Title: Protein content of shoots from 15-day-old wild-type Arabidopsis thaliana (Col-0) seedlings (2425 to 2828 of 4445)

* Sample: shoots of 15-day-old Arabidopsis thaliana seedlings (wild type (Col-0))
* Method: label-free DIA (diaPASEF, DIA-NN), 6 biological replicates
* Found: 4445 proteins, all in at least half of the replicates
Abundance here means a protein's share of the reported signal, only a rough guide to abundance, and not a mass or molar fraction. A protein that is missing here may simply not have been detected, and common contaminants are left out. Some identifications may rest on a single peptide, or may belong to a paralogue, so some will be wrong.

* RABE1D – Ras-related protein RABE1d: 46 ppm
* ABCB1 – ABC transporter B family member 1: 46 ppm
* At5g38830 – Cysteine--tRNA ligase 2, cytoplasmic: 46 ppm
* PTAC5 – Protein disulfide isomerase pTAC5, chloroplastic: 46 ppm
* At4g28780 – GDSL esterase/lipase At4g28780: 46 ppm
* At4g32285 – Probable clathrin assembly protein At4g32285: 46 ppm
* CLPF – Clp protease adapter protein ClpF, chloroplastic: 46 ppm
* CYS4 – Cysteine proteinase inhibitor 4: 46 ppm
* NTR1 – Thioredoxin reductase 1, mitochondrial: 46 ppm
* SERK1 – Somatic embryogenesis receptor kinase 1: 46 ppm
* PFD3 – Prefoldin subunit 3: 46 ppm
* At1g27530 – Ubiquitin-fold modifier-conjugating enzyme 1: 46 ppm
* SUC2 – Sucrose transport protein SUC2: 46 ppm
* RABC2A – Ras-related protein RABC2a: 45 ppm, seen in 4 of 6
* GSTZ1 – Glutathione S-transferase Z1: 45 ppm
* RPL35AD – Large ribosomal subunit protein eL33x: 45 ppm
* At3g01520 – Universal stress protein A-like protein: 45 ppm
* CESA4 – Cellulose synthase A catalytic subunit 4 [UDP-forming]: 45 ppm
* At1g08160 – Uncharacterized protein At1g08160: 45 ppm
* TAAC – Thylakoid ADP,ATP carrier protein, chloroplastic: 45 ppm
* BETAC-AD – Beta-adaptin-like protein C: 45 ppm
* STR2 – Thiosulfate/3-mercaptopyruvate sulfurtransferase 2: 45 ppm
* BIG5 – Brefeldin A-inhibited guanine nucleotide-exchange protein 5: 45 ppm
* At5g58090 – Glucan endo-1,3-beta-glucosidase 6: 45 ppm
* NOP5-1 – Probable nucleolar protein 5-1: 45 ppm
* PPR4 – Pentatricopeptide repeat-containing protein At5g04810, chloroplastic: 45 ppm
* At1g60990 – Putative transferase At1g60990, chloroplastic: 45 ppm
* PP2AA3 – Serine/threonine-protein phosphatase 2A 65 kDa regulatory subunit A gamma isoform: 45 ppm
* EIF(ISO)4G2 – Eukaryotic translation initiation factor isoform 4G-2: 45 ppm
* FIP1 – GEM-like protein 1: 45 ppm
* CYP98A3 – Cytochrome P450 98A3: 45 ppm
* OVA5 – Lysine--tRNA ligase, chloroplastic/mitochondrial: 45 ppm
* FIS1B – Mitochondrial fission 1 protein B: 45 ppm
* At1g75680 – Endoglucanase 10: 45 ppm
* EMB2369 – Leucine--tRNA ligase, chloroplastic/mitochondrial: 45 ppm
* PVA11 – Vesicle-associated protein 1-1: 45 ppm
* AAE15 – Long-chain-fatty-acid--[acyl-carrier-protein] ligase AEE15, chloroplastic: 45 ppm
* AK2 – Aspartokinase 2, chloroplastic: 45 ppm
* RABA1C – Ras-related protein RABA1c: 45 ppm
* CPK21 – Calcium-dependent protein kinase 21: 45 ppm
* TAT – Tyrosine aminotransferase: 44 ppm
* At2g34740 – Probable protein phosphatase 2C 28: 44 ppm
* MRS2-11 – Magnesium transporter MRS2-11, chloroplastic: 44 ppm
* PME44 – Probable pectinesterase/pectinesterase inhibitor 44: 44 ppm
* STT3B – Dolichyl-diphosphooligosaccharide--protein glycosyltransferase subunit STT3B: 44 ppm
* FLA8 – Fasciclin-like arabinogalactan protein 8: 44 ppm
* KIN10A – Kinesin-like protein KIN-10A: 44 ppm
* SUS6 – Sucrose synthase 6: 44 ppm
* VTE6 – Protein VTE6, chloroplastic: 44 ppm
* ALY4 – THO complex subunit 4D: 44 ppm
* PTAC2 – Pentatricopeptide repeat-containing protein At1g74850, chloroplastic: 44 ppm
* SEC15B – Exocyst complex component SEC15B: 44 ppm
* CPK9 – Calcium-dependent protein kinase 9: 44 ppm
* At3g03980 – NADPH-dependent aldehyde reductase-like protein, chloroplastic: 44 ppm
* CAND1 – Cullin-associated NEDD8-dissociated protein 1: 44 ppm
* At1g21900 – Transmembrane emp24 domain-containing protein p24delta5: 44 ppm
* VSR1 – Vacuolar-sorting receptor 1: 44 ppm
* CHMP1B – ESCRT-related protein CHMP1B: 44 ppm
* GRIP – Protein GRIP: 44 ppm
* STN8 – Serine/threonine-protein kinase STN8, chloroplastic: 44 ppm
* PBL12 – Probable serine/threonine-protein kinase PBL12: 44 ppm
* CYP21-4 – Peptidyl-prolyl cis-trans isomerase CYP21-4: 44 ppm
* LYM2 – LysM domain-containing GPI-anchored protein 2: 44 ppm
* EXPB3 – Expansin-B3: 44 ppm
* SG1 – protein SLOW GREEN 1, chloroplastic: 44 ppm
* AGAL1 – Alpha-galactosidase 1: 44 ppm
* TGD2 – Protein TRIGALACTOSYLDIACYLGLYCEROL 2, chloroplastic: 44 ppm
* AAE7 – Acetate/butyrate--CoA ligase AAE7, peroxisomal: 44 ppm
* ABCB6 – ABC transporter B family member 6: 44 ppm
* PPOX2 – Protoporphyrinogen oxidase 2, chloroplastic/mitochondrial: 44 ppm
* MDH2 – Malate dehydrogenase 2, cytoplasmic: 44 ppm
* PRS5 – Ribose-phosphate pyrophosphokinase 5, chloroplastic: 44 ppm
* EIF4B3 – Eukaryotic translation initiation factor 4B3: 43 ppm
* LUT2 – Lycopene epsilon cyclase, chloroplastic: 43 ppm
* CML50 – Probable calcium-binding protein CML50: 43 ppm
* BGAL10 – Beta-galactosidase 10: 43 ppm
* AP2M – AP-2 complex subunit mu: 43 ppm
* PDS5C – Sister chromatid cohesion protein PDS5 homolog C: 43 ppm
* PTC52 – Protochlorophyllide-dependent translocon component 52, chloroplastic: 43 ppm
* ALPHA-ADR – AP-2 complex subunit alpha-1: 43 ppm
* ND5 – NADH-ubiquinone oxidoreductase chain 5: 43 ppm
* FER – Receptor-like protein kinase FERONIA: 43 ppm
* At2g39960 – Signal peptidase complex subunit 2: 43 ppm
* ITPK1 – Inositol-tetrakisphosphate 1-kinase 1: 43 ppm
* BGAL6 – Beta-galactosidase 6: 43 ppm
* At3g04780 – PITH domain-containing protein At3g04780: 43 ppm
* PEX11E – Peroxisomal membrane protein 11E: 43 ppm
* ABCB12 – ABC transporter B family member 12: 43 ppm
* SE – Serrate RNA effector molecule: 43 ppm
* At3g08860 – Alanine--glyoxylate aminotransferase 2 homolog 3, mitochondrial: 43 ppm
* MRL1 – Pentatricopeptide repeat-containing protein MRL1, chloroplastic: 43 ppm
* ARAC4/ARAC5 – Rac-like GTP-binding protein ARAC4: 43 ppm
* DRT102 – DNA damage-repair/toleration protein DRT102: 43 ppm
* LGALDH – L-galactose dehydrogenase: 43 ppm
* S-ACP-DES5 – Stearoyl-[acyl-carrier-protein] 9-desaturase 5, chloroplastic: 43 ppm
* At5g27670 – Probable histone H2A.5: 43 ppm
* FKBP20-2 – Peptidyl-prolyl cis-trans isomerase FKBP20-2, chloroplastic: 43 ppm
* ECA2 – Calcium-transporting ATPase 2, endoplasmic reticulum-type: 43 ppm
* At1g55090 – Glutamine-dependent NAD(+) synthetase: 43 ppm
* At1g53070 – Lectin-like protein At1g53070: 43 ppm
* CPK5 – Calcium-dependent protein kinase 5: 43 ppm
* MEBL – Membrane protein of ER body-like protein: 43 ppm
* SBT3.13 – Subtilisin-like protease SBT3.13: 43 ppm
* PP2AB1 – Serine/threonine protein phosphatase 2A 55 kDa regulatory subunit B alpha isoform: 43 ppm
* AP1M2 – AP-1 complex subunit mu-2: 42 ppm
* SAC7 – Phosphoinositide phosphatase SAC7: 42 ppm
* PUMPKIN – Uridylate kinase PUMPKIN, chloroplastic: 42 ppm
* PDCB1 – PLASMODESMATA CALLOSE-BINDING PROTEIN 1: 42 ppm
* VIK – Serine/threonine-protein kinase VIK: 42 ppm
* LCY1 – Lycopene beta cyclase, chloroplastic: 42 ppm
* RH7 – DEAD-box ATP-dependent RNA helicase 7: 42 ppm
* RBCX2 – Chaperonin-like RbcX protein 2, chloroplastic: 42 ppm
* ADF1 – Actin-depolymerizing factor 1: 42 ppm
* At5g55860 – WEB family protein At5g55860: 42 ppm
* IGMT4 – Indole glucosinolate O-methyltransferase 4: 42 ppm
* At4g31490 – Coatomer subunit beta-2: 42 ppm
* CER26 – Protein ECERIFERUM 26: 42 ppm
* HEN2 – DExH-box ATP-dependent RNA helicase DExH10: 42 ppm
* PSA2 – Protein PHOTOSYSTEM I ASSEMBLY 2, chloroplastic: 42 ppm
* GULLO1 – Probable L-gulonolactone oxidase 1: 42 ppm
* At4g12980 – Cytochrome b561 and DOMON domain-containing protein At4g12980: 42 ppm
* CIA1 – Protein CIA1: 42 ppm
* BCA5 – Beta carbonic anhydrase 5, chloroplastic: 42 ppm
* At2g37240 – Thioredoxin-like protein AAED1, chloroplastic: 42 ppm
* RHIP1 – RGS1-HXK1-interacting protein 1: 42 ppm
* CKL2 – Casein kinase 1-like protein 2: 42 ppm
* AATP1 – ADP,ATP carrier protein 1, chloroplastic: 42 ppm
* CYP71B37 – Cytochrome P450 71B37: 42 ppm
* CXE5 – Probable carboxylesterase 5: 42 ppm
* PPDK – Pyruvate, phosphate dikinase 1, chloroplastic: 42 ppm
* DRT101 – Phosphoacetylglucosamine mutase: 42 ppm
* MURE – UDP-N-acetylmuramoyl-L-alanyl-D-glutamate--2,6-diaminopimelate ligase MurE homolog, chloroplastic: 42 ppm
* LHCB1.1/LHCB1.2 – Chlorophyll a-b binding protein 2, chloroplastic: 42 ppm
* SRP-54C – Signal recognition particle subunit SRP54 3: 42 ppm
* CCaP2 – Cytosolic calcium-binding protein 2: 42 ppm
* TERC – Thylakoid membrane protein TERC, chloroplastic: 41 ppm
* At3g05230 – Signal peptidase complex subunit 3A: 41 ppm
* NAP1;2 – Nucleosome assembly protein 1;2: 41 ppm
* PME18 – Pectinesterase/pectinesterase inhibitor 18: 41 ppm
* TFCA – Tubulin-folding cofactor A: 41 ppm
* PDIL5-2 – Protein disulfide-isomerase 5-2: 41 ppm
* COG8 – Conserved oligomeric Golgi complex subunit 8: 41 ppm
* HEMA2 – Glutamyl-tRNA reductase 2, chloroplastic: 41 ppm
* At1g06650 – 1-aminocyclopropane-1-carboxylate oxidase homolog 3: 41 ppm
* ACA10 – Calcium-transporting ATPase 10, plasma membrane-type: 41 ppm
* APG – GDSL esterase/lipase APG: 41 ppm
* FLR1 – Leucine-rich repeat protein FLOR 1: 41 ppm
* LOG8 – Cytokinin riboside 5'-monophosphate phosphoribohydrolase LOG8: 41 ppm
* At3g07010 – Probable pectate lyase 8: 41 ppm
* ND1 – NADH-ubiquinone oxidoreductase chain 1: 41 ppm
* ALY2 – THO complex subunit 4B: 41 ppm
* KCS9 – 3-ketoacyl-CoA synthase 9: 41 ppm
* VTI11 – Vesicle transport v-SNARE 11: 41 ppm
* ELP2 – Elongator complex protein 2: 41 ppm
* SCPL29 – Serine carboxypeptidase-like 29: 41 ppm
* SWEET11 – Bidirectional sugar transporter SWEET11: 41 ppm
* BGLU26 – Beta-glucosidase 26, peroxisomal: 41 ppm
* RABA5C – Ras-related protein RABA5c: 41 ppm
* CBP20 – Nuclear cap-binding protein subunit 2: 41 ppm
* PP2A1 – Serine/threonine-protein phosphatase PP2A-1 catalytic subunit: 41 ppm
* PAS2 – Very-long-chain (3R)-3-hydroxyacyl-CoA dehydratase PASTICCINO 2: 41 ppm
* MORF6 – Multiple organellar RNA editing factor 6, mitochondrial: 41 ppm
* BIO2 – Biotin synthase, mitochondrial: 41 ppm
* DHDPS2 – 4-hydroxy-tetrahydrodipicolinate synthase 2, chloroplastic: 41 ppm
* PTAC10 – Protein PLASTID TRANSCRIPTIONALLY ACTIVE 10: 41 ppm
* PERK1 – Proline-rich receptor-like protein kinase PERK1: 41 ppm
* PGIP2 – Polygalacturonase inhibitor 2: 41 ppm
* RPN3B – 26S proteasome non-ATPase regulatory subunit 3 homolog B: 40 ppm
* FLAP1 – FLUCTUATING-LIGHT-ACCLIMATION protein 1, chloroplastic: 40 ppm
* RTNLB4 – Reticulon-like protein B4: 40 ppm
* PPC4-2 – Probable protein phosphatase 2C 21: 40 ppm
* PTAC12 – Protein PLASTID TRANSCRIPTIONALLY ACTIVE 12, chloroplastic: 40 ppm
* LKHA4 – Leucine aminopeptidase: 40 ppm
* CXE7 – Probable carboxylesterase 7: 40 ppm
* ACA11 – Putative calcium-transporting ATPase 11, plasma membrane-type: 40 ppm
* SLY1 – SEC1 family transport protein SLY1: 40 ppm
* FPS2 – Farnesyl pyrophosphate synthase 2: 40 ppm
* VHA-a2 – V-type proton ATPase subunit a2: 40 ppm
* RPS11B – Small ribosomal subunit protein uS17y: 40 ppm
* OST1A – Dolichyl-diphosphooligosaccharide--protein glycosyltransferase subunit 1A: 40 ppm
* ASN3 – Asparagine synthetase [glutamine-hydrolyzing] 3: 40 ppm
* STL2P – SEC12-like protein 2: 40 ppm
* GLCNAC1PUT1 – UDP-N-acetylglucosamine diphosphorylase 1: 40 ppm
* BRR2B – DExH-box ATP-dependent RNA helicase DExH13: 40 ppm
* At4g29670 – Thioredoxin-like 2-2, chloroplastic: 40 ppm
* UBP14 – Ubiquitin carboxyl-terminal hydrolase 14: 40 ppm
* INVB – Probable alkaline/neutral invertase B: 40 ppm
* AVPL1 – Pyrophosphate-energized membrane proton pump 2: 40 ppm
* PLSP1 – Chloroplast processing peptidase: 40 ppm
* UGT75D1 – UDP-glycosyltransferase 75D1: 40 ppm
* VDAC4 – Mitochondrial outer membrane protein porin 4: 40 ppm
* At4g08350 – Putative transcription elongation factor SPT5 homolog 1: 40 ppm
* KCS8 – 3-ketoacyl-CoA synthase 8: 40 ppm
* At2g47060 – Probable receptor-like protein kinase At2g47060: 40 ppm
* SBT1.6 – Subtilisin-like protease SBT1.6: 40 ppm
* At3g46100 – Histidine--tRNA ligase, chloroplastic/mitochondrial: 40 ppm
* BPG2 – GTP-binding protein BRASSINAZOLE INSENSITIVE PALE GREEN 2, chloroplastic: 40 ppm
* CPN10-1 – 10 kDa chaperonin 1, chloroplastic: 40 ppm
* FKBP16-1 – Peptidyl-prolyl cis-trans isomerase FKBP16-1, chloroplastic: 40 ppm
* IQM4 – IQ domain-containing protein IQM4: 40 ppm
* AIG2LC – AIG2-like protein C: 40 ppm
* At5g27450 – Mevalonate kinase: 39 ppm
* GSTU26 – Glutathione S-transferase U26: 39 ppm
* PKP3 – Plastidial pyruvate kinase 3, chloroplastic: 39 ppm
* VPS26A – Vacuolar protein sorting-associated protein 26A: 39 ppm
* 4CLL7 – 4-coumarate--CoA ligase-like 7: 39 ppm
* SRK2G – Serine/threonine-protein kinase SRK2G: 39 ppm
* PVA12 – Vesicle-associated protein 1-2: 39 ppm
* NSI – GCN5-related N-acetyltransferase 2, chloroplastic: 39 ppm
* CSN4 – COP9 signalosome complex subunit 4: 39 ppm
* At5g45510 – Probable disease resistance protein At5g45510: 39 ppm
* RLK902 – Probable inactive receptor kinase RLK902: 39 ppm
* UGT71B1 – UDP-glycosyltransferase 71B1: 39 ppm
* At3g50520 – Phosphoglycerate mutase-like protein 4: 39 ppm
* MSI1 – Histone-binding protein MSI1: 39 ppm
* EMB1796 – Pentatricopeptide repeat-containing protein At3g49240, mitochondrial: 39 ppm
* OEP64 – Outer envelope protein 64, chloroplastic: 39 ppm
* CPK11 – Calcium-dependent protein kinase 11: 39 ppm
* At1g47710 – Serpin-ZX: 39 ppm
* D14 – Strigolactone esterase D14: 39 ppm
* CARK1 – Receptor-like cytoplasmic kinase 1: 39 ppm
* DSK2A – Ubiquitin domain-containing protein DSK2a: 39 ppm
* SEC3B – Exocyst complex component SEC3B: 39 ppm
* GAMMACA1 – Gamma carbonic anhydrase 1, mitochondrial: 39 ppm
* SCPL24 – Serine carboxypeptidase 24: 39 ppm
* At2g44790 – Uclacyanin-2: 39 ppm
* VAMP725 – Vesicle-associated membrane protein 725: 39 ppm
* BSL1 – Serine/threonine-protein phosphatase BSL1: 38 ppm
* ARID3 – AT-rich interactive domain-containing protein 3: 38 ppm
* DIR6 – Dirigent protein 6: 38 ppm
* NPSN13 – Novel plant SNARE 13: 38 ppm
* BGAL8 – Beta-galactosidase 8: 38 ppm
* KEA3 – K(+) efflux antiporter 3, chloroplastic: 38 ppm
* MIC60 – MICOS complex subunit MIC60, mitochondrial: 38 ppm
* ADT6 – Arogenate dehydratase/prephenate dehydratase 6, chloroplastic: 38 ppm
* CYP72A15 – Cytochrome P450 72A15: 38 ppm
* GAE6 – UDP-glucuronate 4-epimerase 6: 38 ppm
* ACBP2 – Acyl-CoA-binding domain-containing protein 2: 38 ppm
* TATC – Sec-independent protein translocase protein TATC, chloroplastic: 38 ppm
* At4g26910 – Dihydrolipoyllysine-residue succinyltransferase component of 2-oxoglutarate dehydrogenase complex 2, mitochondrial: 38 ppm
* At4g35850 – Pentatricopeptide repeat-containing protein At4g35850, mitochondrial: 38 ppm
* HSP90-1 – Heat shock protein 90-1: 38 ppm
* CYP51G1 – Sterol 14-demethylase: 38 ppm
* PFP-ALPHA2 – Pyrophosphate--fructose 6-phosphate 1-phosphotransferase subunit alpha 2: 38 ppm
* UBL5 – Ubiquitin-like protein 5: 38 ppm
* DTX27 – Protein DETOXIFICATION 27: 38 ppm
* At2g24580 – Probable sarcosine oxidase: 38 ppm
* RPP8 – Disease resistance protein RPP8: 38 ppm
* SRP14 – Signal recognition particle 14 kDa protein: 38 ppm
* SCAMP3 – Secretory carrier-associated membrane protein 3: 38 ppm
* CML20 – Probable calcium-binding protein CML20: 38 ppm
* NTF2B – Nuclear transport factor 2B: 38 ppm
* DRP1E – Phragmoplastin DRP1E: 38 ppm
* BSK1 – Serine/threonine-protein kinase BSK1: 38 ppm
* LTO1 – Thiol-disulfide oxidoreductase LTO1: 38 ppm
* SOT11 – Cytosolic sulfotransferase 11: 38 ppm
* PH1 – Pleckstrin homology domain-containing protein 1: 38 ppm
* At2g47970 – NPL4-like protein 2: 38 ppm
* LACS2 – Long chain acyl-CoA synthetase 2: 38 ppm
* CSD2 – Superoxide dismutase [Cu-Zn] 2, chloroplastic: 38 ppm
* At3g28570 – AAA-ATPase At3g28570, mitochondrial: 38 ppm
* USP – UDP-sugar pyrophosphorylase: 38 ppm
* CFIS2 – Pre-mRNA cleavage factor Im 25 kDa subunit 2: 38 ppm
* DEGP5 – Protease Do-like 5, chloroplastic: 38 ppm
* PRMT13 – Probable histone-arginine methyltransferase 1.3: 38 ppm
* ASE1 – Amidophosphoribosyltransferase 1, chloroplastic: 38 ppm
* ACP3 – Acyl carrier protein 3, chloroplastic: 38 ppm
* CSN1 – COP9 signalosome complex subunit 1: 38 ppm
* ISS1 – Aromatic aminotransferase ISS1: 38 ppm
* BGLU16 – Beta-glucosidase 16: 37 ppm
* At4g33500 – Probable protein phosphatase 2C 62: 37 ppm
* FTSHI4 – Probable inactive ATP-dependent zinc metalloprotease FTSHI 4, chloroplastic: 37 ppm
* PDIL1-6 – Protein disulfide isomerase-like 1-6: 37 ppm
* NHL3 – NDR1/HIN1-like protein 3: 37 ppm
* MORF9 – Multiple organellar RNA editing factor 9, chloroplastic: 37 ppm
* MEE4 – NADH dehydrogenase [ubiquinone] 1 alpha subcomplex subunit 13-A: 37 ppm, seen in 5 of 6
* DRP3A – Dynamin-related protein 3A: 37 ppm
* ABCC4 – ABC transporter C family member 4: 37 ppm
* HIR3 – Hypersensitive-induced response protein 3: 37 ppm
* OBGL – GTP-binding protein OBGC, chloroplastic: 37 ppm
* GPP1 – (DL)-glycerol-3-phosphatase 1, mitochondrial: 37 ppm
* NUP155 – Nuclear pore complex protein NUP155: 37 ppm
* SEOB – Protein SIEVE ELEMENT OCCLUSION B: 37 ppm
* MCCA – Methylcrotonoyl-CoA carboxylase subunit alpha, mitochondrial: 37 ppm
* At1g75220 – Sugar transporter ERD6-like 6: 37 ppm
* UGT72B1 – UDP-glycosyltransferase 72B1: 37 ppm
* BSK7 – Serine/threonine-protein kinase BSK7: 37 ppm
* LPAT1 – 1-acyl-sn-glycerol-3-phosphate acyltransferase LPAT1, chloroplastic: 37 ppm
* At2g30170 – Probable protein phosphatase 2C 26: 37 ppm
* NIFU1 – NifU-like protein 1, chloroplastic: 37 ppm
* GAD4 – Glutamate decarboxylase 4: 37 ppm
* MSSP1 – Monosaccharide-sensing protein 1: 37 ppm
* At3g07680 – Transmembrane emp24 domain-containing protein p24beta2: 37 ppm
* PRMT14 – Probable histone-arginine methyltransferase 1.4: 37 ppm
* XCP2 – Cysteine protease XCP2: 37 ppm
* LSF2 – Phosphoglucan phosphatase LSF2, chloroplastic: 37 ppm
* FUC1 – Alpha-L-fucosidase 1: 37 ppm
* RPH1 – Protein RESISTANCE TO PHYTOPHTHORA 1, chloroplastic: 37 ppm
* At1g79260 – Peroxynitrite isomerase Rv2717c: 37 ppm
* SEC8 – Exocyst complex component SEC8: 36 ppm
* At1g16700 – NADH dehydrogenase [ubiquinone] iron-sulfur protein 8-B, mitochondrial: 36 ppm
* MAP70.2 – Microtubule-associated protein 70-2: 36 ppm
* CDC25 – Dual specificity phosphatase Cdc25: 36 ppm
* SCAMP4 – Secretory carrier-associated membrane protein 4: 36 ppm
* DDB1B – DNA damage-binding protein 1b: 36 ppm
* PSY1 – Phytoene synthase 1, chloroplastic: 36 ppm
* PAP11 – Probable plastid-lipid-associated protein 11, chloroplastic: 36 ppm
* RBSK – Ribokinase: 36 ppm
* At1g08370 – mRNA-decapping enzyme-like protein: 36 ppm
* UCH3 – Ubiquitin carboxyl-terminal hydrolase 3: 36 ppm
* TYRAAT2 – Arogenate dehydrogenase 2, chloroplastic: 36 ppm
* PDIL2-2 – Protein disulfide-isomerase like 2-2: 36 ppm
* NRPB10 – DNA-directed RNA polymerases II, IV and V subunit 10: 36 ppm
* AP5M – AP-5 complex subunit mu: 36 ppm
* EMB514 – Protein EMBRYO DEFECTIVE 514: 36 ppm
* RABB1B – Ras-related protein RABB1b: 36 ppm
* LRR-RLK – Probable leucine-rich repeat receptor-like serine/threonine-protein kinase At3g14840: 36 ppm
* HXK2 – Hexokinase-2: 36 ppm
* COG1 – Conserved oligomeric Golgi complex subunit 1: 36 ppm
* RH53 – DEAD-box ATP-dependent RNA helicase 53, mitochondrial: 36 ppm
* SCPL35 – Serine carboxypeptidase-like 35: 36 ppm
* HIR1 – Hypersensitive-induced response protein 1: 36 ppm
* EML3 – Protein EMSY-LIKE 3: 36 ppm
* LARP6B – La-related protein 6B: 36 ppm
* MAP70.1 – Microtubule-associated protein 70-1: 36 ppm
* OMR1 – Threonine dehydratase biosynthetic, chloroplastic: 36 ppm
* SCPL34 – Serine carboxypeptidase-like 34: 36 ppm
* At1g06840 – Probable LRR receptor-like serine/threonine-protein kinase At1g06840: 36 ppm
* VSP1 – Vegetative storage protein 1: 36 ppm
* ISE2 – DExH-box ATP-dependent RNA helicase DExH15 chloroplastic: 36 ppm
* NIT2 – Nitrilase 2: 36 ppm
* RBG4 – Glycine-rich RNA-binding protein 4, mitochondrial: 35 ppm
* At3g62310 – Probable pre-mRNA-splicing factor ATP-dependent RNA helicase DEAH2: 35 ppm
* SBT2.6 – Subtilisin-like protease SBT2.6: 35 ppm
* UKL3 – Uridine kinase-like protein 3: 35 ppm
* PHT2-1 – Inorganic phosphate transporter 2-1, chloroplastic: 35 ppm
* NBP35 – Cytosolic Fe-S cluster assembly factor NBP35: 35 ppm
* ALDH3H1 – Aldehyde dehydrogenase family 3 member H1: 35 ppm
* BRO1 – Vacuolar-sorting protein BRO1: 35 ppm
* GSTU18 – Glutathione S-transferase U18: 35 ppm
* CAD1 – Probable cinnamyl alcohol dehydrogenase 1: 35 ppm
* STR4A – Rhodanese-like domain-containing protein 4A, chloroplastic: 35 ppm
* RD22 – BURP domain protein RD22: 35 ppm
* At1g33170 – Probable methyltransferase PMT18: 35 ppm
* CTPA2 – Carboxyl-terminal-processing peptidase 2, chloroplastic: 35 ppm
* At4g13360 – 3-hydroxyisobutyryl-CoA hydrolase-like protein 3, mitochondrial: 35 ppm
* FPGS2 – Folylpolyglutamate synthase: 35 ppm
* RABA1A – Ras-related protein RABA1a: 35 ppm
* CHL – Chloroplastic lipocalin: 35 ppm
* SDF2 – Stromal cell-derived factor 2-like protein: 35 ppm
* SR1IP1 – BTB/POZ domain-containing protein SR1IP1: 35 ppm
* At1g14650 – Probable splicing factor 3A subunit 1: 35 ppm
* SRP19 – Signal recognition particle 19 kDa protein: 35 ppm
* AGD7 – ADP-ribosylation factor GTPase-activating protein AGD7: 35 ppm
* UGT78D2 – Flavonol 3-O-glucosyltransferase: 35 ppm
* PEX14 – Peroxisomal membrane protein PEX14: 34 ppm
* NUP50A – Nuclear pore complex protein NUP50A: 34 ppm
* ABCF5 – ABC transporter F family member 5: 34 ppm
* CBC2 – Serine/threonine-protein kinase 52: 34 ppm
* IVD – Isovaleryl-CoA dehydrogenase, mitochondrial: 34 ppm
* BCA3 – Beta carbonic anhydrase 3: 34 ppm
* TIR – Toll/interleukin-1 receptor-like protein: 34 ppm
* TOPP2 – Serine/threonine-protein phosphatase PP1 isozyme 2: 34 ppm
* MOS4 – Pre-mRNA-splicing factor SPF27 homolog: 34 ppm
* SDP6 – Glycerol-3-phosphate dehydrogenase SDP6, mitochondrial: 34 ppm
* RIBA2 – Monofunctional riboflavin biosynthesis protein RIBA 2, chloroplastic: 34 ppm
* CWINV1 – Beta-fructofuranosidase, insoluble isoenzyme CWINV1: 34 ppm
* ATG3 – Autophagy-related protein 3: 34 ppm
* ATTI4 – Defensin-like protein 196: 34 ppm
* EXL4 – Protein EXORDIUM-like 4: 34 ppm
* REM19 – B3 domain-containing protein REM19: 34 ppm
* IPS2 – Inositol-3-phosphate synthase isozyme 2: 34 ppm
* OVA7 – Serine--tRNA ligase, chloroplastic/mitochondrial: 34 ppm
* THY-2 – Bifunctional dihydrofolate reductase-thymidylate synthase 2: 34 ppm
* At4g14100 – Uncharacterized protein At4g14100: 34 ppm
* LECRK41 – L-type lectin-domain containing receptor kinase IV.1: 34 ppm
* NAPRT1 – Nicotinate phosphoribosyltransferase 1: 34 ppm
* U1A – U1 small nuclear ribonucleoprotein A: 34 ppm
* MPK11 – Mitogen-activated protein kinase 11: 34 ppm, seen in 5 of 6
* SBT4.11 – Subtilisin-like protease SBT4.11: 34 ppm
* RBG3 – Glycine-rich RNA-binding protein 3, mitochondrial: 34 ppm
* MES3 – Methylesterase 3: 34 ppm
* AHA5 – ATPase 5, plasma membrane-type: 34 ppm, seen in 5 of 6
* CKA2 – Casein kinase II subunit alpha-2: 34 ppm
* ABCB19 – ABC transporter B family member 19: 34 ppm
* HSP70-15 – Heat shock 70 kDa protein 15: 34 ppm
* PDIL5-1 – Protein disulfide-isomerase 5-1: 34 ppm
* PUX10 – Plant UBX domain-containing protein 10: 34 ppm
* HSP70-4 – Heat shock 70 kDa protein 4: 34 ppm
* RPL27B – Large ribosomal subunit protein eL27y: 33 ppm
* KTI4 – Kunitz trypsin inhibitor 4: 33 ppm
* ATS3B – Embryo-specific protein ATS3B: 33 ppm
* RALFL34 – Protein RALF-like 34: 33 ppm
* FAD2 – Delta(12)-fatty-acid desaturase: 33 ppm
* QS – Quinolinate synthase, chloroplastic: 33 ppm
* ABCG29 – ABC transporter G family member 29: 33 ppm
* MSI2 – WD-40 repeat-containing protein MSI2: 33 ppm
* PES1 – Phytyl ester synthase 1, chloroplastic: 33 ppm
* PABN1 – Polyadenylate-binding protein 1: 33 ppm
* SMD3A – Small nuclear ribonucleoprotein SmD3a: 33 ppm
* UGT85A2 – UDP-glycosyltransferase 85A2: 33 ppm
* PRMT10 – Protein arginine N-methyltransferase PRMT10: 33 ppm
* MO1 – Monooxygenase 1: 33 ppm
* SEC10a/SEC10b – Exocyst complex component SEC10a: 33 ppm